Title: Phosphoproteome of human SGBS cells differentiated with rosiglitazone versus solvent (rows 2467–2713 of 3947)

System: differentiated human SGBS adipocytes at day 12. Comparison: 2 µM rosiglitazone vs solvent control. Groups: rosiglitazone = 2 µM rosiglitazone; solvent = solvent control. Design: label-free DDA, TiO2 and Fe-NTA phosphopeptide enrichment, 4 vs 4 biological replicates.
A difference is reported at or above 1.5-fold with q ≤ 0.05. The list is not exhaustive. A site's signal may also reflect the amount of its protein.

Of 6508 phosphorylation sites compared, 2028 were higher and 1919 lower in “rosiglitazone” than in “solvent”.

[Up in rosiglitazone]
Peroxiredoxin-6 (PRDX6 T44) [P30041]: 2.6x, 4/4 agree, q=5e-05; E3 ubiquitin-protein ligase UBR4 (UBR4 S619) [Q5T4S7]: 2.6x, 4/4 agree, q=9e-06; Drebrin-like protein (DBNL S269) [Q9UJU6]: 2.6x, 4/4 agree, q=0.001; Tight junction protein 2 (TJP2 S961 and/or S966) [Q9UDY2]: 2.6x, 4/4 agree, q=3e-05; Caveolae-associated protein 1 (CAVIN1 S175) [Q6NZI2]: 2.6x, 4/4 agree, q=1e-05; H(+)/Cl(-) exchange transporter 7 (CLCN7 S61) [P51798]: 2.6x, 4/4 agree, q=3e-05; Golgi-specific brefeldin A-resistance guanine nucleotide exchange factor 1 (GBF1 S372) [Q92538]: 2.6x, 4/4 agree, q=0.0001; Transcription factor E2-alpha (TCF3 S379) [P15923]: 2.6x, 3/3 agree, q=0.007; DENN domain-containing protein 4C (DENND4C S1252) [Q5VZ89]: 2.6x, 4/4 agree, q=0.002; GTPase-activating protein and VPS9 domain-containing protein 1 (GAPVD1 S758) [Q14C86]: 2.6x, 4/4 agree, q=2e-05; Ubiquitin-associated protein 2-like (UBAP2L S609) [Q14157]: 2.6x, 4/4 agree, q=2e-06; Probable E3 ubiquitin-protein ligase HERC1 (HERC1 S1328) [Q15751]: 2.6x, 4/4 agree, q=4e-05; ARF GTPase-activating protein GIT1 (GIT1 S410) [Q9Y2X7]: 2.6x, 4/4 agree, q=0.0002; Protein ITPRID2 (ITPRID2 S92) [P28290]: 2.6x, 4/4 agree, q=0.0001; Annexin A5 (ANXA5 S135) [P08758]: 2.6x, 4/4 agree, q=0.002; PDZ and LIM domain protein 2 (PDLIM2 S161) [Q96JY6]: 2.6x, 4/4 agree, q=0.0007; Probable E3 ubiquitin-protein ligase IRF2BPL (IRF2BPL S662) [Q9H1B7]: 2.6x, 4/4 agree, q=0.002; Arf-GAP domain and FG repeat-containing protein 1 (AGFG1 T323) [P52594]: 2.6x, 4/4 agree, q=0.0006; DENN domain-containing protein 2B (DENND2B S622) [P78524]: 2.6x, 3/3 agree, q=0.004; Pumilio homolog 2 (PUM2 S587) [Q8TB72]: 2.6x, 4/4 agree, q=0.0003; Ribosome quality control complex subunit TCF25 (TCF25 T102 and/or T106) [Q9BQ70]: 2.6x, 4/4 agree, q=0.0002; DENN domain-containing protein 4C (DENND4C S1277) [Q5VZ89]: 2.6x, 4/4 agree, q=2e-05; Probable E3 ubiquitin-protein ligase IRF2BPL (IRF2BPL S657) [Q9H1B7]: 2.6x, 4/4 agree, q=8e-06; Tight junction protein 2 (TJP2 S979) [Q9UDY2]: 2.6x, 4/4 agree, q=1e-05; Titin (TTN S16649 and/or S16661) [Q8WZ42]: 2.6x, 4/4 agree, q=0.0006; DIS3-like exonuclease 2 (DIS3L2 S875) [Q8IYB7]: 2.6x, 4/4 agree, q=8e-07.
Large ribosomal subunit protein uL10 (RPLP0 S304) [P05388]: 2.6x, 4/4 agree, q=0.0003; Large ribosomal subunit protein uL10 (RPLP0 S307) [P05388]: 2.6x, 4/4 agree, q=0.0003; cAMP-dependent protein kinase type I-alpha regulatory subunit (PRKAR1A S77) [P10644]: 2.6x, 4/4 agree, q=5e-05; RNA polymerase-associated protein LEO1 (LEO1 S66) [Q8WVC0]: 2.6x, 4/4 agree, q=0.004; Insulin-like growth factor-binding protein 5 (IGFBP5 T123) [P24593]: 2.6x, 4/4 agree, q=7e-05; GRIP and coiled-coil domain-containing protein 2 (GCC2 T1500) [Q8IWJ2]: 2.6x, 4/4 agree, q=0.0004; Leucine zipper protein 1 (LUZP1 S905) [Q86V48]: 2.6x, 4/4 agree, q=3e-06; General transcription factor IIF subunit 1 (GTF2F1 S385) [P35269]: 2.6x, 4/4 agree, q=3e-05; Basigin (BSG S362) [P35613]: 2.6x, 4/4 agree, q=5e-05; Receptor expression-enhancing protein 3 (REEP3 S152) [Q6NUK4]: 2.6x, 4/4 agree, q=0.03; Epidermal growth factor receptor substrate 15-like 1 (EPS15L1 T577) [Q9UBC2]: 2.6x, 4/4 agree, q=0.0008; Brefeldin A-inhibited guanine nucleotide-exchange protein 1 (ARFGEF1 S1569) [Q9Y6D6]: 2.6x, 4/4 agree, q=1e-05; Serine/threonine-protein kinase WNK1 (WNK1 S167) [Q9H4A3]: 2.5x, 4/4 agree, q=0.01; SH3 and PX domain-containing protein 2A (SH3PXD2A S767) [Q5TCZ1]: 2.5x, 4/4 agree, q=0.001; Zinc phosphodiesterase ELAC protein 2 (ELAC2 S199) [Q9BQ52]: 2.5x, 4/4 agree, q=0.002; FK506-binding protein 15 (FKBP15 S1164) [Q5T1M5]: 2.5x, 4/4 agree, q=3e-05; Caldesmon (CALD1 S134) [Q05682]: 2.5x, 4/4 agree, q=0.001; GTPase-activating protein and VPS9 domain-containing protein 1 (GAPVD1 S902) [Q14C86]: 2.5x, 4/4 agree, q=4e-06; Talin-2 (TLN2 T1843) [Q9Y4G6]: 2.5x, 4/4 agree, q=2e-06; WASH complex subunit 2A (WASHC2A S250 and/or S265) [Q641Q2]: 2.5x, 4/4 agree, q=0.002; MICOS complex subunit MIC19 (CHCHD3 S50) [Q9NX63]: 2.5x, 4/4 agree, q=2e-06; Centrosomal protein of 170 kDa protein B (CEP170B S1179) [Q9Y4F5]: 2.5x, 4/4 agree, q=4e-06; C-Jun-amino-terminal kinase-interacting protein 4 (SPAG9 S203) [O60271]: 2.5x, 4/4 agree, q=0.0002; Protein CDV3 homolog (CDV3 S107) [Q9UKY7]: 2.5x, 4/4 agree, q=5e-06; Nestin (NES S352) [P48681]: 2.5x, 2/2 agree, q=0.02; Mitogen-activated protein kinase kinase kinase 2 (MAP3K2 S153) [Q9Y2U5]: 2.5x, 4/4 agree, q=7e-05.
Splicing factor, arginine/serine-rich 19 (SCAF1 S239) [Q9H7N4]: 2.5x, 4/4 agree, q=4e-05; Trafficking protein particle complex subunit 14 (TRAPPC14 S517) [Q8WVR3]: 2.5x, 4/4 agree, q=3e-05; Protein LYRIC (MTDH S568) [Q86UE4]: 2.5x, 4/4 agree, q=0.0003; Nucleoside diphosphate kinase A (NME1 S122 and/or S125) [P15531]: 2.5x, 4/4 agree, q=1e-05; SH2/SH3 adapter protein NCK1 (NCK1 Y105) [P16333]: 2.5x, 4/4 agree, q=0.0008; Signal recognition particle subunit SRP72 (SRP72 S630) [O76094]: 2.5x, 4/4 agree, q=0.001; Transcriptional coactivator YAP1 (YAP1 S61) [P46937]: 2.5x, 4/4 agree, q=1e-05; Chromodomain-helicase-DNA-binding protein 1 (CHD1 S1689) [O14646]: 2.5x, 4/4 agree, q=6e-05; Nucleoprotein TPR (TPR T2137) [P12270]: 2.5x, 4/4 agree, q=5e-05; Rho-associated protein kinase 2 (ROCK2 S1132) [O75116]: 2.5x, 4/4 agree, q=3e-05; Protein Njmu-R1 (C17orf75 S18 and/or S24) [Q9HAS0]: 2.5x, 4/4 agree, q=0.0006; cAMP-dependent protein kinase catalytic subunit beta (PRKACB S339) [P22694]: 2.5x, 4/4 agree, q=0.0006; Zinc finger Ran-binding domain-containing protein 2 (ZRANB2 S193) [O95218]: 2.5x, 4/4 agree, q=1e-05; Probable E3 ubiquitin-protein ligase IRF2BPL (IRF2BPL S547) [Q9H1B7]: 2.5x, 4/4 agree, q=1e-06; StAR-related lipid transfer protein 13 (STARD13 S572) [Q9Y3M8]: 2.5x, 4/4 agree, q=0.0002; Nucleolar complex protein 2 homolog (NOC2L S672) [Q9Y3T9]: 2.5x, 4/4 agree, q=0.003; Protein Smaug homolog 2 (SAMD4B S271) [Q5PRF9]: 2.5x, 4/4 agree, q=3e-05; SUZ RNA-binding domain-containing (SZRD1 S39) [Q7Z422]: 2.5x, 4/4 agree, q=1e-06; Mitochondrial fission regulator 1-like (MTFR1L S103) [Q9H019]: 2.5x, 4/4 agree, q=9e-07; Pleckstrin homology-like domain family B member 1 (PHLDB1 S443) [Q86UU1]: 2.5x, 4/4 agree, q=0.0007; Zinc finger protein 687 (ZNF687 S253) [Q8N1G0]: 2.5x, 4/4 agree, q=0.02; GATOR2 complex protein WDR24 (WDR24 T581) [Q96S15]: 2.5x, 4/4 agree, q=5e-05; BUD13 homolog (BUD13 S325) [Q9BRD0]: 2.5x, 4/4 agree, q=0.0006; Probable E3 ubiquitin-protein ligase IRF2BPL (IRF2BPL S659) [Q9H1B7]: 2.5x, 4/4 agree, q=1e-06; Rho guanine nucleotide exchange factor 17 (ARHGEF17 S420) [Q96PE2]: 2.5x, 4/4 agree, q=0.0004; Serine/arginine repetitive matrix protein 2 (SRRM2 S346 and/or T348) [Q9UQ35]: 2.5x, 4/4 agree, q=5e-05.
Serine/arginine repetitive matrix protein 2 (SRRM2 S1320) [Q9UQ35]: 2.5x, 4/4 agree, q=0.002; Kelch domain-containing protein 7A (KLHDC7A S365) [Q5VTJ3]: 2.5x, 4/4 agree, q=0.005; Synemin (SYNM S1044) [O15061]: 2.5x, 4/4 agree, q=3e-06; KN motif and ankyrin repeat domain-containing protein 2 (KANK2 T168) [Q63ZY3]: 2.4x, 4/4 agree, q=0.004; Survival motor neuron protein (SMN1 S28) [Q16637]: 2.4x, 4/4 agree, q=0.004; Band 4.1-like protein 1 (EPB41L1 S430) [Q9H4G0]: 2.4x, 4/4 agree, q=3e-05; Nucleolar complex protein 2 homolog (NOC2L S673) [Q9Y3T9]: 2.4x, 4/4 agree, q=0.003; Sorting nexin-29 (SNX29 S440 and/or S444) [Q8TEQ0]: 2.4x, 2/2 agree, q=0.02; Optineurin (OPTN S177) [Q96CV9]: 2.4x, 4/4 agree, q=0.002; cAMP-dependent protein kinase type II-alpha regulatory subunit (PRKAR2A S80) [P13861]: 2.4x, 4/4 agree, q=5e-06; Liprin-alpha-1 (PPFIA1 T572) [Q13136]: 2.4x, 4/4 agree, q=0.0001; Pre-mRNA-processing factor 40 homolog A (PRPF40A T373) [O75400]: 2.4x, 4/4 agree, q=0.002; cAMP-dependent protein kinase type II-alpha regulatory subunit (PRKAR2A S78) [P13861]: 2.4x, 4/4 agree, q=6e-06; Actin-binding LIM protein 3 (ABLIM3 S503) [O94929]: 2.4x, 4/4 agree, q=2e-06; Cytospin-A (SPECC1L T838) [Q69YQ0]: 2.4x, 4/4 agree, q=0.0001; Protein lin-52 homolog (LIN52 S28) [Q52LA3]: 2.4x, 3/3 agree, q=0.009; Serine/threonine-protein kinase PRP4 homolog (PRP4K S142 and/or S144) [Q13523]: 2.4x, 4/4 agree, q=0.002; Rho guanine nucleotide exchange factor 2 (ARHGEF2 S953) [Q92974]: 2.4x, 4/4 agree, q=1e-06; Centrosomal protein of 170 kDa protein B (CEP170B S1114) [Q9Y4F5]: 2.4x, 4/4 agree, q=5e-05; Annexin A2 (ANXA2 Y24) [P07355]: 2.4x, 4/4 agree, q=7e-06; Neuron navigator 1 (NAV1 S1181) [Q8NEY1]: 2.4x, 3/3 agree, q=0.0009; PPP2R1A-PPP2R2A-interacting phosphatase regulator 1 (PABIR1 S62) [Q96E09]: 2.4x, 4/4 agree, q=2e-06; GRB10-interacting GYF protein 2 (GIGYF2 S273) [Q6Y7W6]: 2.4x, 4/4 agree, q=0.0005; Neuron navigator 1 (NAV1 S391) [Q8NEY1]: 2.4x, 4/4 agree, q=2e-05; Serine/arginine repetitive matrix protein 1 (SRRM1 S616) [Q8IYB3]: 2.4x, 4/4 agree, q=6e-05; Band 4.1-like protein 1 (EPB41L1 T652) [Q9H4G0]: 2.4x, 4/4 agree, q=0.0009.
Intersectin-1 (ITSN1 S976) [Q15811]: 2.4x, 4/4 agree, q=0.0004; Leucine-rich repeat-containing protein 47 (LRRC47 T510) [Q8N1G4]: 2.4x, 4/4 agree, q=0.0001; Spectrin beta chain, non-erythrocytic 1 (SPTBN1 S2341) [Q01082]: 2.4x, 4/4 agree, q=0.0001; Receptor expression-enhancing protein 3 (REEP3 S150) [Q6NUK4]: 2.4x, 4/4 agree, q=0.02; Serine/arginine repetitive matrix protein 2 (SRRM2 S1326) [Q9UQ35]: 2.4x, 4/4 agree, q=0.01; MICAL-like protein 1 (MICALL1 S578) [Q8N3F8]: 2.4x, 4/4 agree, q=3e-05; Rho guanine nucleotide exchange factor 2 (ARHGEF2 S941) [Q92974]: 2.4x, 4/4 agree, q=5e-06; Serine/threonine-protein kinase MARK2 (MARK2 S40) [Q7KZI7]: 2.4x, 4/4 agree, q=5e-05; Tensin-1 (TNS1 S1517) [Q9HBL0]: 2.4x, 3/3 agree, q=0.0001; RNA-binding protein 5 (RBM5 S78) [P52756]: 2.4x, 4/4 agree, q=3e-05; Centrosomal protein of 170 kDa protein B (CEP170B S829) [Q9Y4F5]: 2.4x, 4/4 agree, q=0.0004; 28S rRNA (cytosine(4447)-C(5))-methyltransferase (NOP2 S181 and/or T185) [P46087]: 2.4x, 4/4 agree, q=0.007; Regulation of nuclear pre-mRNA domain-containing protein 2 (RPRD2 T732) [Q5VT52]: 2.4x, 4/4 agree, q=3e-06; Ectopic P granules protein 5 homolog (EPG5 T1392) [Q9HCE0]: 2.4x, 4/4 agree, q=0.005; Peroxisomal ATPase PEX1 (PEX1 S1211) [O43933]: 2.4x, 4/4 agree, q=1e-05; Serine/arginine-rich splicing factor 2 (SRSF2 S206) [Q01130]: 2.4x, 4/4 agree, q=4e-05; Protein transport protein Sec31A (SEC31A S527) [O94979]: 2.4x, 4/4 agree, q=1e-05; cAMP-dependent protein kinase type I-alpha regulatory subunit (PRKAR1A S83) [P10644]: 2.4x, 4/4 agree, q=4e-07; Neuroblast differentiation-associated protein AHNAK (AHNAK S5110) [Q09666]: 2.4x, 4/4 agree, q=0.0004.

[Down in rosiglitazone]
Plectin (PLEC S4390) [Q15149]: 2.3x, 4/4 agree, q=0.0001; Cadherin-11 (CDH11 S796) [P55287]: 2.3x, 4/4 agree, q=6e-05; Bcl-2-associated transcription factor 1 (BCLAF1 S198) [Q9NYF8]: 2.3x, 4/4 agree, q=8e-06; TSC22 domain family protein 4 (TSC22D4 S233) [Q9Y3Q8]: 2.3x, 4/4 agree, q=4e-05; Tyrosine-protein kinase Yes (YES1 Y537) [P07947]: 2.3x, 3/3 agree, q=0.006; Phosphofurin acidic cluster sorting protein 1 (PACS1 S781) [Q6VY07]: 2.3x, 4/4 agree, q=0.003; M-phase phosphoprotein 8 (MPHOSPH8 S319) [Q99549]: 2.3x, 4/4 agree, q=0.009; Catenin delta-1 (CTNND1 S920) [O60716]: 2.3x, 4/4 agree, q=0.001; Cyclin-dependent kinase 14 (CDK14 S78) [O94921]: 2.3x, 4/4 agree, q=0.007; Chromodomain-helicase-DNA-binding protein 4 (CHD4 S515) [Q14839]: 2.3x, 4/4 agree, q=0.02; Transcription factor 4 (TCF4 S515) [P15884]: 2.3x, 2/2 agree, q=0.002; Neuroblast differentiation-associated protein AHNAK (AHNAK S177) [Q09666]: 2.3x, 4/4 agree, q=2e-06; Protein FAM234A (FAM234A S21) [Q9H0X4]: 2.3x, 4/4 agree, q=0.0001; SLAIN motif-containing protein 2 (SLAIN2 S377) [Q9P270]: 2.3x, 4/4 agree, q=0.0002.
Sodium bicarbonate cotransporter 3 (SLC4A7 S84) [Q9Y6M7]: 2.3x, 4/4 agree, q=0.0003; Extended synaptotagmin-1 (ESYT1 S820) [Q9BSJ8]: 2.3x, 4/4 agree, q=0.0001; Serine/threonine-protein kinase LATS1 (LATS1 S177 and/or S181) [O95835]: 2.3x, 4/4 agree, q=0.0002; Signal-induced proliferation-associated 1-like protein 1 (SIPA1L1 S1585) [O43166]: 2.3x, 4/4 agree, q=9e-07; Serine/arginine repetitive matrix protein 2 (SRRM2 S2030) [Q9UQ35]: 2.3x, 4/4 agree, q=3e-06; Filamin-B (FLNB S2135) [O75369]: 2.3x, 4/4 agree, q=0.0005; Protein mono-ADP-ribosyltransferase PARP4 (PARP4 T115) [Q9UKK3]: 2.3x, 4/4 agree, q=0.0002; WW domain-containing adapter protein with coiled-coil (WAC S94) [Q9BTA9]: 2.3x, 3/3 agree, q=0.007; Nuclear receptor coactivator 7 (NCOA7 T435 and/or S441) [Q8NI08]: 2.3x, 3/3 agree, q=0.004; Cytospin-B (SPECC1 S133) [Q5M775]: 2.3x, 4/4 agree, q=0.0009; Sodium/hydrogen exchanger 1 (SLC9A1 S796) [P19634]: 2.3x, 4/4 agree, q=0.0006; Zyxin (ZYX S281) [Q15942]: 2.3x, 4/4 agree, q=4e-06; Insulin receptor substrate 2 (IRS2 T1202) [Q9Y4H2]: 2.3x, 4/4 agree, q=0.0002; Myc box-dependent-interacting protein 1 (BIN1 S333) [O00499]: 2.3x, 4/4 agree, q=2e-05.
Paxillin (PXN S303) [P49023]: 2.3x, 4/4 agree, q=1e-06; Histone H4 (H4C1 S48) [P62805]: 2.3x, 4/4 agree, q=2e-05; Nuclear cap-binding protein subunit 1 (NCBP1 S22) [Q09161]: 2.3x, 4/4 agree, q=0.001; Myc box-dependent-interacting protein 1 (BIN1 S331) [O00499]: 2.3x, 4/4 agree, q=2e-05; Paxillin (PXN S340) [P49023]: 2.3x, 4/4 agree, q=0.0006; Lupus La protein (SSB T362) [P05455]: 2.3x, 4/4 agree, q=6e-06; Serine/threonine-protein kinase 10 (STK10 S20) [O94804]: 2.3x, 4/4 agree, q=0.001; PDZ and LIM domain protein 2 (PDLIM2 S129) [Q96JY6]: 2.3x, 4/4 agree, q=0.0004; PDZ and LIM domain protein 2 (PDLIM2 S124) [Q96JY6]: 2.3x, 4/4 agree, q=0.0004; Plasma membrane ascorbate-dependent reductase CYBRD1 (CYBRD1 S253) [Q53TN4]: 2.3x, 4/4 agree, q=4e-05; Protein furry homolog (FRY S1983) [Q5TBA9]: 2.3x, 2/2 agree, q=0.0009; Katanin-interacting protein (KATNIP S453) [O60303]: 2.3x, 4/4 agree, q=0.0002; Vasodilator-stimulated phosphoprotein (VASP T316) [P50552]: 2.3x, 4/4 agree, q=3e-06; LIM domain only protein 7 (LMO7 S1026) [Q8WWI1]: 2.3x, 4/4 agree, q=0.003.
Paralemmin-1 (PALM S116) [O75781]: 2.3x, 3/3 agree, q=0.01; Rho guanine nucleotide exchange factor 17 (ARHGEF17 S395) [Q96PE2]: 2.3x, 4/4 agree, q=5e-05; Nuclear protein AMMECR1 (AMMECR1 S15) [Q9Y4X0]: 2.3x, 3/3 agree, q=0.01; Serine/threonine-protein phosphatase PP1-alpha catalytic subunit (PPP1CA T320) [P62136]: 2.3x, 3/3 agree, q=0.007; Microtubule-associated protein 1B (MAP1B S1779) [P46821]: 2.3x, 4/4 agree, q=2e-05; Ubiquitin carboxyl-terminal hydrolase 39 (USP39 S82) [Q53GS9]: 2.3x, 4/4 agree, q=0.002; Src substrate cortactin (CTTN T411) [Q14247]: 2.3x, 4/4 agree, q=0.006; Epidermal growth factor receptor substrate 15 (EPS15 T777) [P42566]: 2.3x, 4/4 agree, q=3e-05; Telomerase-binding protein EST1A (SMG6 T479) [Q86US8]: 2.3x, 4/4 agree, q=0.003; Bcl-2-associated transcription factor 1 (BCLAF1 S268) [Q9NYF8]: 2.3x, 4/4 agree, q=2e-05; Latent-transforming growth factor beta-binding protein 1 (LTBP1 S321) [Q14766]: 2.3x, 4/4 agree, q=0.04; Rho guanine nucleotide exchange factor 12 (ARHGEF12 S41) [Q9NZN5]: 2.3x, 4/4 agree, q=2e-05; Plectin (PLEC S125) [Q15149]: 2.2x, 4/4 agree, q=6e-06; Tumor protein D54 (TPD52L2 S96) [O43399]: 2.2x, 4/4 agree, q=3e-05.
Bromodomain-containing protein 4 (BRD4 S469) [O60885]: 2.2x, 4/4 agree, q=0.007; Tight junction protein 1 (TJP1 S1579) [Q07157]: 2.2x, 4/4 agree, q=0.0008; Transgelin (TAGLN S166) [Q01995]: 2.2x, 4/4 agree, q=2e-05; Ventricular zone-expressed PH domain-containing protein homolog 1 (VEPH1 S380) [Q14D04]: 2.2x, 3/3 agree, q=0.002; LIM domain only protein 7 (LMO7 S1516) [Q8WWI1]: 2.2x, 4/4 agree, q=1e-05; Protein phosphatase 1 regulatory subunit 12A (PPP1R12A S903) [O14974]: 2.2x, 4/4 agree, q=0.0008; Catenin delta-1 (CTNND1 T869) [O60716]: 2.2x, 4/4 agree, q=5e-05; La-related protein 4 (LARP4 T595) [Q71RC2]: 2.2x, 4/4 agree, q=7e-06; Tumor protein p53-inducible protein 11 (TP53I11 S14) [O14683]: 2.2x, 4/4 agree, q=0.005; Microtubule-associated protein 1A (MAP1A S996) [P78559]: 2.2x, 4/4 agree, q=4e-05; Ankycorbin (RAI14 T297) [Q9P0K7]: 2.2x, 4/4 agree, q=0.005; Protein phosphatase 1 regulatory subunit 12A (PPP1R12A S299) [O14974]: 2.2x, 4/4 agree, q=1e-06; 5'-AMP-activated protein kinase catalytic subunit alpha-1 (PRKAA1 T490) [Q13131]: 2.2x, 2/2 agree, q=0.02; Neuroblast differentiation-associated protein AHNAK (AHNAK T5794) [Q09666]: 2.2x, 4/4 agree, q=0.0002.
Misshapen-like kinase 1 (MINK1 S674) [Q8N4C8]: 2.2x, 4/4 agree, q=6e-05; HMG box transcription factor BBX (BBX S844) [Q8WY36]: 2.2x, 4/4 agree, q=9e-06; Histone deacetylase 7 (HDAC7 S405) [Q8WUI4]: 2.2x, 4/4 agree, q=0.02; UV excision repair protein RAD23 homolog A (RAD23A T224) [P54725]: 2.2x, 4/4 agree, q=0.04; Phosphofurin acidic cluster sorting protein 1 (PACS1 S423) [Q6VY07]: 2.2x, 2/2 agree, q=0.01; Catenin alpha-1 (CTNNA1 S655) [P35221]: 2.2x, 4/4 agree, q=3e-06; Deoxynucleoside triphosphate triphosphohydrolase SAMHD1 (SAMHD1 S33) [Q9Y3Z3]: 2.2x, 3/3 agree, q=0.0006; Solute carrier family 38 member 10 (SLC38A10 S997) [Q9HBR0]: 2.2x, 4/4 agree, q=0.0002; BRCA2-interacting transcriptional repressor EMSY (EMSY S209) [Q7Z589]: 2.2x, 4/4 agree, q=0.0002; Tensin-1 (TNS1 S1413) [Q9HBL0]: 2.2x, 4/4 agree, q=8e-06; Gremlin-1 (GREM1 S77) [O60565]: 2.2x, 4/4 agree, q=5e-06; Integrator complex subunit 3 (INTS3 S502) [Q68E01]: 2.2x, 4/4 agree, q=0.002; Catenin alpha-1 (CTNNA1 T654) [P35221]: 2.2x, 4/4 agree, q=2e-06; Dedicator of cytokinesis protein 5 (DOCK5 S1789) [Q9H7D0]: 2.2x, 4/4 agree, q=0.0002.
Mediator of DNA damage checkpoint protein 1 (MDC1 S329 and/or T331) [Q14676]: 2.2x, 2/2 agree, q=0.03; Smoothelin (SMTN S301) [P53814]: 2.2x, 4/4 agree, q=7e-05; Dedicator of cytokinesis protein 5 (DOCK5 S1766) [Q9H7D0]: 2.2x, 4/4 agree, q=2e-06; Serine/threonine-protein kinase MRCK alpha (CDC42BPA T992) [Q5VT25]: 2.2x, 4/4 agree, q=0.0001; Serine/threonine-protein kinase RIO1 (RIOK1 S24) [Q9BRS2]: 2.2x, 4/4 agree, q=3e-05; Disintegrin and metalloproteinase domain-containing protein 9 (ADAM9 S758) [Q13443]: 2.2x, 4/4 agree, q=4e-05; Synaptopodin-2 (SYNPO2 S729) [Q9UMS6]: 2.2x, 4/4 agree, q=4e-05; Plectin (PLEC S4385) [Q15149]: 2.2x, 4/4 agree, q=3e-06; Tight junction protein 1 (TJP1 S131) [Q07157]: 2.2x, 4/4 agree, q=1e-05; Sorbin and SH3 domain-containing protein 2 (SORBS2 S1015) [O94875]: 2.2x, 4/4 agree, q=0.0002; Trans-Golgi network integral membrane protein 2 (TGOLN2 S66) [O43493]: 2.2x, 4/4 agree, q=2e-05; Tight junction protein 1 (TJP1 S125) [Q07157]: 2.2x, 4/4 agree, q=1e-05; BCAS3 microtubule associated cell migration factor (BCAS3 S480) [Q9H6U6]: 2.2x, 4/4 agree, q=0.0007; ELKS/Rab6-interacting/CAST family member 1 (ERC1 S21) [Q8IUD2]: 2.2x, 4/4 agree, q=0.03.
Cdc42 effector protein 1 (CDC42EP1 S192) [Q00587]: 2.2x, 4/4 agree, q=3e-05; Neuroblast differentiation-associated protein AHNAK (AHNAK T5796) [Q09666]: 2.2x, 4/4 agree, q=0.0001; ATP-binding cassette sub-family F member 1 (ABCF1 S228) [Q8NE71]: 2.2x, 4/4 agree, q=0.0002; Disks large-associated protein 4 (DLGAP4 S775) [Q9Y2H0]: 2.2x, 3/3 agree, q=0.002; Neuron navigator 3 (NAV3 S275) [Q8IVL0]: 2.2x, 4/4 agree, q=0.0005; Talin-1 (TLN1 S973) [Q9Y490]: 2.2x, 4/4 agree, q=0.001; Rho guanine nucleotide exchange factor 17 (ARHGEF17 S527) [Q96PE2]: 2.2x, 2/2 agree, q=0.005; Cyclin-dependent kinase 13 (CDK13 S340 and/or S342) [Q14004]: 2.2x, 4/4 agree, q=0.0002; Cyclin-dependent kinase 13 (CDK13 S348 and/or S349) [Q14004]: 2.2x, 4/4 agree, q=0.0004; Pleckstrin homology domain-containing family A member 1 (PLEKHA1 S177) [Q9HB21]: 2.2x, 3/3 agree, q=0.01; Liprin-beta-1 (PPFIBP1 S579) [Q86W92]: 2.2x, 4/4 agree, q=0.0001; Nuclear autoantigen Sp-100 (SP100 S157) [P23497]: 2.2x, 4/4 agree, q=0.0005; LIM domain-binding protein 1 (LDB1 T306) [Q86U70]: 2.2x, 4/4 agree, q=0.0005; Structural maintenance of chromosomes protein 4 (SMC4 S27) [Q9NTJ3]: 2.2x, 4/4 agree, q=0.0007.
Tensin-1 (TNS1 T1432) [Q9HBL0]: 2.2x, 4/4 agree, q=1e-06; Microtubule-associated protein 4 (MAP4 S280) [P27816]: 2.2x, 4/4 agree, q=2e-06; RNA-binding protein 15 (RBM15 S259) [Q96T37]: 2.2x, 4/4 agree, q=0.004; AMP deaminase 2 (AMPD2 S22) [Q01433]: 2.2x, 4/4 agree, q=0.004; TRAF2 and NCK-interacting protein kinase (TNIK S764) [Q9UKE5]: 2.2x, 4/4 agree, q=1e-05; Mitochondrial dynamics protein MIEF1 (MIEF1 S94) [Q9NQG6]: 2.2x, 3/3 agree, q=0.04; Tensin-2 (TNS2 S120) [Q63HR2]: 2.2x, 4/4 agree, q=0.003; Protein phosphatase 1 regulatory subunit 12A (PPP1R12A S668) [O14974]: 2.2x, 4/4 agree, q=0.003; Sodium/hydrogen exchanger 1 (SLC9A1 S693) [P19634]: 2.2x, 4/4 agree, q=6e-05; Filamin-A (FLNA T1334 and/or S1338) [P21333]: 2.2x, 4/4 agree, q=9e-05; Catenin beta-1 (CTNNB1 T551) [P35222]: 2.2x, 4/4 agree, q=5e-06; RNA guanine-N7 methyltransferase-activating subunit-like protein (RAMACL S36) [A0A3B3IU46]: 2.2x, 4/4 agree, q=0.0006.